## PF3D7_1009600, Protein phosphatase, Plasmodium falciparum [A0A143ZY63]

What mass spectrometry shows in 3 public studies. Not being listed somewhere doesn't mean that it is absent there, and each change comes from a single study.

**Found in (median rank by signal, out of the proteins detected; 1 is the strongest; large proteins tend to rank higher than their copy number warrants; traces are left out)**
gametocytes | no. 1700 of 4300 (1 study)
asexual blood stage (Plasmodium falciparum with Homo sapiens) | no. 2600 of 5900 (1 study)
cultured cells | no. 2400 of 3800 (2 studies, 2300 to 2500)